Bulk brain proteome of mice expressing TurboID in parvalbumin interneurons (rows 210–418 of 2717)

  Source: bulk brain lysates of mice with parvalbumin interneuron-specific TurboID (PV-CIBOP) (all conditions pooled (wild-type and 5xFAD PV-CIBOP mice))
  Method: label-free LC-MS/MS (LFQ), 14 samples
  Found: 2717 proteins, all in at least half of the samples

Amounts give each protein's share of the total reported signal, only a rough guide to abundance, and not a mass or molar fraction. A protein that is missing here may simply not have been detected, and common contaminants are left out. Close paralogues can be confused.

rank,gene name,protein name,amount (%),detected in
210,Ywhaq,14-3-3 protein theta,0.086,14/14
211,H4c1,Histone H4,0.085,14/14
212,Arhgdia,Rho GDP-dissociation inhibitor 1,0.085,14/14
213,Atp5pb,"ATP synthase peripheral stalk subunit b, mitochondrial",0.084,14/14
214,Gstm1,Glutathione S-transferase Mu 1,0.084,14/14
215,Cap1,Adenylyl cyclase-associated protein 1,0.084,14/14
216,Tkt,Transketolase,0.084,14/14
217,Gpd2,"Glycerol-3-phosphate dehydrogenase, mitochondrial",0.083,14/14
218,Fasn,Fatty acid synthase,0.083,14/14
219,Hspa4,Heat shock 70 kDa protein 4,0.082,14/14
220,Dynll2,"Dynein light chain 2, cytoplasmic",0.082,14/14
221,Dnm1l,Dynamin-1-like protein,0.082,14/14
222,Slc17a7,Vesicular glutamate transporter 1,0.081,14/14
223,Rtn4,Reticulon-4,0.08,14/14
224,Gdi2,Rab GDP dissociation inhibitor beta,0.079,14/14
225,Hspa12a,Heat shock 70 kDa protein 12A,0.079,14/14
226,Bcan,Brevican core protein,0.079,14/14
227,Acat1,"Acetyl-CoA acetyltransferase, mitochondrial",0.078,14/14
228,Uqcrfs1,"Cytochrome b-c1 complex subunit Rieske, mitochondrial",0.078,14/14
229,Septin3,Neuronal-specific septin-3,0.078,14/14
230,Coro1a,Coronin-1A,0.077,14/14
231,Clta,Clathrin light chain A,0.076,14/14
232,Sfn,14-3-3 protein sigma,0.076,14/14
233,Otub1,Ubiquitin thioesterase OTUB1,0.075,14/14
234,Dld,"Dihydrolipoyl dehydrogenase, mitochondrial",0.075,14/14
235,Ndufv1,"NADH dehydrogenase [ubiquinone] flavoprotein 1, mitochondrial",0.075,14/14
236,Arpc1a,Actin-related protein 2/3 complex subunit 1A,0.075,14/14
237,Gfap,Glial fibrillary acidic protein,0.075,14/14
238,Prkcg,Protein kinase C gamma type,0.074,14/14
239,Hspa5,Endoplasmic reticulum chaperone BiP,0.074,14/14
240,Atp5f1d,"ATP synthase F(1) complex subunit delta, mitochondrial",0.073,14/14
241,Bin1,Myc box-dependent-interacting protein 1,0.073,14/14
242,Dbn1,Drebrin,0.073,14/14
243,Plcb1,"1-phosphatidylinositol 4,5-bisphosphate phosphodiesterase beta-1",0.073,14/14
244,Sirpa,Tyrosine-protein phosphatase non-receptor type substrate 1,0.073,14/14
245,Atp6v1c1,V-type proton ATPase subunit C 1,0.073,14/14
246,Gap43,Neuromodulin,0.073,14/14
247,Tmsb4x,Thymosin beta-4,0.072,14/14
248,Nfasc,Neurofascin,0.072,14/14
249,Slc3a2,Amino acid transporter heavy chain SLC3A2,0.072,14/14
250,Marcks,Myristoylated alanine-rich C-kinase substrate,0.071,14/14
251,Slc25a22,Mitochondrial glutamate carrier 1,0.071,14/14
252,Rab2a,Ras-related protein Rab-2A,0.071,14/14
253,Prkcb,Protein kinase C beta type,0.071,14/14
254,Epb41l1,Band 4.1-like protein 1,0.07,14/14
255,Slc25a11,Mitochondrial 2-oxoglutarate/malate carrier protein,0.07,14/14
256,Pc,"Pyruvate carboxylase, mitochondrial",0.07,14/14
257,Tufm,"Elongation factor Tu, mitochondrial",0.07,14/14
258,Eef1a1,Elongation factor 1-alpha 1,0.069,14/14
259,Mif,Macrophage migration inhibitory factor,0.069,14/14
260,Rap1gds1,Rap1 GTPase-GDP dissociation stimulator 1,0.069,14/14
261,Stmn1,Stathmin,0.069,14/14
262,Gria2,Glutamate receptor 2,0.069,14/14
263,Dpysl3,Dihydropyrimidinase-related protein 3,0.068,14/14
264,Napg,Gamma-soluble NSF attachment protein,0.067,14/14
265,Hint1,Adenosine 5'-monophosphoramidase HINT1,0.066,14/14
266,Mapk1,Mitogen-activated protein kinase 1,0.066,14/14
267,Hnrnpu,Heterogeneous nuclear ribonucleoprotein U,0.066,14/14
268,Hpca,Neuron-specific calcium-binding protein hippocalcin,0.065,14/14
269,Ahcyl1,S-adenosylhomocysteine hydrolase-like protein 1,0.065,14/14
270,Ntm,Neurotrimin,0.065,14/14
271,Ptprz1,Receptor-type tyrosine-protein phosphatase zeta,0.065,14/14
272,Homer1,Homer protein homolog 1,0.065,14/14
273,Nptn,Neuroplastin,0.064,14/14
274,Atp6v1h,V-type proton ATPase subunit H,0.064,14/14
275,Rab1a,Ras-related protein Rab-1A,0.064,14/14
276,Cyfip2,Cytoplasmic FMR1-interacting protein 2,0.064,14/14
277,Srcin1,SRC kinase signaling inhibitor 1,0.063,14/14
278,Hebp1,Heme-binding protein 1,0.062,14/14
279,Sod2,"Superoxide dismutase [Mn], mitochondrial",0.062,14/14
280,Ppp2cb,Serine/threonine-protein phosphatase 2A catalytic subunit beta isoform,0.062,14/14
281,Gnai2,Guanine nucleotide-binding protein G(i) subunit alpha-2,0.061,14/14
282,Ddah1,"N(G),N(G)-dimethylarginine dimethylaminohydrolase 1",0.061,14/14
283,Tagln3,Transgelin-3,0.061,14/14
284,Idh3g,"Isocitrate dehydrogenase [NAD] subunit gamma 1, mitochondrial",0.06,14/14
285,Dpysl5,Dihydropyrimidinase-related protein 5,0.06,14/14
286,Hsp90b1,Endoplasmin,0.059,14/14
287,Canx,Calnexin,0.059,14/14
288,Gatd3,"Glutamine amidotransferase-like class 1 domain-containing protein 3, mitochondrial",0.058,14/14
289,Ran/Rasl2-9,GTP-binding nuclear protein Ran,0.058,14/14
290,Pclo,Protein piccolo,0.057,14/14
291,Qdpr,Dihydropteridine reductase,0.057,14/14
292,Vdac3,Non-selective voltage-gated ion channel VDAC3,0.057,14/14
293,Opa1,"Dynamin-like GTPase OPA1, mitochondrial",0.057,14/14
294,Septin8,Septin-8,0.057,14/14
295,Fh,"Fumarate hydratase, mitochondrial",0.057,14/14
296,Cox5b,"Cytochrome c oxidase subunit 5B, mitochondrial",0.057,14/14
297,Cox6b1,Cytochrome c oxidase subunit 6B1,0.056,14/14
298,Add2,Beta-adducin,0.056,14/14
299,Dbi,Acyl-CoA-binding protein,0.056,14/14
300,Hsph1,Heat shock protein 105 kDa,0.056,14/14
301,Prkar2b,cAMP-dependent protein kinase type II-beta regulatory subunit,0.056,14/14
302,Oxct1,"Succinyl-CoA:3-ketoacid coenzyme A transferase 1, mitochondrial",0.055,14/14
303,Dpp6,A-type potassium channel modulatory protein DPP6,0.055,14/14
304,Rab7a,Ras-related protein Rab-7a,0.055,14/14
305,Eef1g,Elongation factor 1-gamma,0.055,14/14
306,Phb2,Prohibitin-2,0.055,14/14
307,Wdr7,WD repeat-containing protein 7,0.055,14/14
308,Sv2b,Synaptic vesicle glycoprotein 2B,0.054,14/14
309,Rac1,Ras-related C3 botulinum toxin substrate 1,0.054,14/14
310,Rab11b/Rab11a,Ras-related protein Rab-11B,0.054,14/14
311,Capzb,F-actin-capping protein subunit beta,0.053,14/14
312,Ndufs2,"NADH dehydrogenase [ubiquinone] iron-sulfur protein 2, mitochondrial",0.053,14/14
313,Mapre3,Microtubule-associated protein RP/EB family member 3,0.053,14/14
314,Aak1,AP2-associated protein kinase 1,0.052,14/14
315,Map2k1,Dual specificity mitogen-activated protein kinase kinase 1,0.052,14/14
316,Phyhip,Phytanoyl-CoA hydroxylase-interacting protein,0.052,14/14
317,Cct8,T-complex protein 1 subunit theta,0.052,14/14
318,Oxr1,Oxidation resistance protein 1,0.052,14/14
319,Fkbp1a,Peptidyl-prolyl cis-trans isomerase FKBP1A,0.051,14/14
320,Pfkp,"ATP-dependent 6-phosphofructokinase, platelet type",0.051,14/14
321,Actr3,Actin-related protein 3,0.051,14/14
322,Uqcrh,"Cytochrome b-c1 complex subunit 6, mitochondrial",0.051,14/14
323,Atp6v1d,V-type proton ATPase subunit D,0.051,14/14
324,Dctn1,Dynactin subunit 1,0.051,14/14
325,Rab14,Ras-related protein Rab-14,0.05,14/14
326,Dpysl4,Dihydropyrimidinase-related protein 4,0.05,14/14
327,Dnajc6,Auxilin,0.05,14/14
328,H1-3,Histone H1.3,0.05,14/14
329,Septin6,Septin-6,0.05,14/14
330,Cisd1,CDGSH iron-sulfur domain-containing protein 1,0.049,14/14
331,Vps35,Vacuolar protein sorting-associated protein 35,0.049,14/14
332,Mtco2,Cytochrome c oxidase subunit 2,0.049,14/14
333,Mpp2,MAGUK p55 subfamily member 2,0.049,14/14
334,Arpc2,Actin-related protein 2/3 complex subunit 2,0.049,14/14
335,Cct3,T-complex protein 1 subunit gamma,0.048,14/14
336,Ndrg2,Protein NDRG2,0.048,14/14
337,Matr3,Matrin-3,0.048,14/14
338,Cadm2,Cell adhesion molecule 2,0.048,14/14
339,Cltb,Clathrin light chain B,0.047,14/14
340,Phb1,Prohibitin 1,0.047,14/14
341,Anxa6,Annexin A6,0.047,14/14
342,Ak1,Adenylate kinase isoenzyme 1,0.047,14/14
343,Baiap2,BAR/IMD domain-containing adapter protein 2,0.047,14/14
344,Tomm70,Mitochondrial import receptor subunit TOM70,0.046,14/14
345,Aldh5a1,"Succinate-semialdehyde dehydrogenase, mitochondrial",0.046,14/14
346,Scrn1,Secernin-1,0.046,14/14
347,Cttnbp2,Cortactin-binding protein 2,0.045,14/14
348,Ppp1cb,Serine/threonine-protein phosphatase PP1-beta catalytic subunit,0.045,14/14
349,Suclg1,"Succinate--CoA ligase [ADP/GDP-forming] subunit alpha, mitochondrial",0.045,14/14
350,Nrgn,Neurogranin,0.045,14/14
351,Hspa4l,Heat shock 70 kDa protein 4L,0.045,14/14
352,Usp5,Ubiquitin carboxyl-terminal hydrolase 5,0.045,14/14
353,Ube2n,Ubiquitin-conjugating enzyme E2 N,0.045,14/14
354,Ndufs3,"NADH dehydrogenase [ubiquinone] iron-sulfur protein 3, mitochondrial",0.044,14/14
355,C1qbp,"Complement component 1 Q subcomponent-binding protein, mitochondrial",0.044,14/14
356,Cadm3,Cell adhesion molecule 3,0.044,14/14
357,Rraga/Rragb,Ras-related GTP-binding protein A,0.044,13/14
358,Ndufa10,"NADH dehydrogenase [ubiquinone] 1 alpha subcomplex subunit 10, mitochondrial",0.044,14/14
359,Psd3,PH and SEC7 domain-containing protein 3,0.044,14/14
360,Pde2a,"cGMP-dependent 3',5'-cyclic phosphodiesterase",0.043,14/14
361,Ndufv2,"NADH dehydrogenase [ubiquinone] flavoprotein 2, mitochondrial",0.043,14/14
362,Aldh1l1,Cytosolic 10-formyltetrahydrofolate dehydrogenase,0.043,14/14
363,Pea15,Astrocytic phosphoprotein PEA-15,0.043,14/14
364,Gpm6b,Neuronal membrane glycoprotein M6-b,0.043,14/14
365,Lgi1,Leucine-rich glioma-inactivated protein 1,0.043,14/14
366,Tpm1,"Tropomyosin 1, alpha",0.043,14/14
367,Atp5me,"ATP synthase F(0) complex subunit e, mitochondrial",0.043,14/14
368,Atp2b4,Plasma membrane calcium-transporting ATPase 4,0.043,14/14
369,Acot7,Cytosolic acyl coenzyme A thioester hydrolase,0.042,14/14
370,Ncam2,Neural cell adhesion molecule 2,0.042,14/14
371,Arf1/Arf3,ADP-ribosylation factor 1,0.042,14/14
372,Ctnna2,Catenin alpha-2,0.042,14/14
373,Glo1,Lactoylglutathione lyase,0.042,14/14
374,Eif4a2,Eukaryotic initiation factor 4A-II,0.042,14/14
375,Igsf8,Immunoglobulin superfamily member 8,0.042,14/14
376,Pak1,Serine/threonine-protein kinase PAK 1,0.042,14/14
377,Cap2,Adenylyl cyclase-associated protein 2,0.042,14/14
378,Arpc4,Actin-related protein 2/3 complex subunit 4,0.041,14/14
379,Actr2,Actin-related protein 2,0.041,14/14
380,Ogdhl,"2-oxoglutarate dehydrogenase-like, mitochondrial",0.041,14/14
381,Synpo,Synaptopodin,0.041,14/14
382,Rhob,Rho-related GTP-binding protein RhoB,0.041,14/14
383,Nefh,Neurofilament heavy polypeptide,0.041,14/14
384,Gnaq,Guanine nucleotide-binding protein G(q) subunit alpha,0.041,14/14
385,Calb1,Calbindin,0.041,14/14
386,H2ac12/H2aj/H2ac20/…,Histone H2A type 1-H,0.041,14/14
387,Dctn2,Dynactin subunit 2,0.041,14/14
388,Acly,ATP-citrate synthase,0.041,14/14
389,Nrcam,Neuronal cell adhesion molecule,0.04,14/14
390,Cbr1,Carbonyl reductase [NADPH] 1,0.04,14/14
391,Aldh2,"Aldehyde dehydrogenase, mitochondrial",0.04,14/14
392,Palm,Paralemmin-1,0.04,14/14
393,Nckap1,Nck-associated protein 1,0.04,14/14
394,Cttn,Src substrate cortactin,0.04,14/14
395,Phf24,PHD finger protein 24,0.04,14/14
396,Syngr1,Synaptogyrin-1,0.04,14/14
397,Cdc42,Cell division control protein 42 homolog,0.039,14/14
398,Cct2,T-complex protein 1 subunit beta,0.039,14/14
399,Dnajc5,DnaJ homolog subfamily C member 5,0.039,14/14
400,Negr1,Neuronal growth regulator 1,0.039,14/14
401,Gnai1,Guanine nucleotide-binding protein G(i) subunit alpha-1,0.039,14/14
402,Lsamp,Limbic system-associated membrane protein,0.039,14/14
403,Hnrnph1,Heterogeneous nuclear ribonucleoprotein H,0.038,14/14
404,Ndufa8,NADH dehydrogenase [ubiquinone] 1 alpha subcomplex subunit 8,0.038,14/14
405,Rps3,Small ribosomal subunit protein uS3,0.038,14/14
406,Cplx2,Complexin-2,0.038,14/14
407,Cyc1,"Cytochrome c1, heme protein, mitochondrial",0.038,14/14
408,Prkacb,cAMP-dependent protein kinase catalytic subunit beta,0.038,14/14
409,Sod1,Superoxide dismutase [Cu-Zn],0.038,14/14
410,Atp2b3,Calcium-transporting ATPase,0.038,14/14
411,Crym,Ketimine reductase mu-crystallin,0.037,14/14
412,Rph3a,Rabphilin-3A,0.037,14/14
413,Csrp1,Cysteine and glycine-rich protein 1,0.037,14/14
414,Park7,Parkinson disease protein 7 homolog,0.037,14/14
415,Hnrnpd,Heterogeneous nuclear ribonucleoprotein D0,0.037,14/14
416,Ncan,Neurocan core protein,0.037,14/14
417,Dlg2,Disks large homolog 2,0.037,14/14
418,Tcp1,T-complex protein 1 subunit alpha,0.037,14/14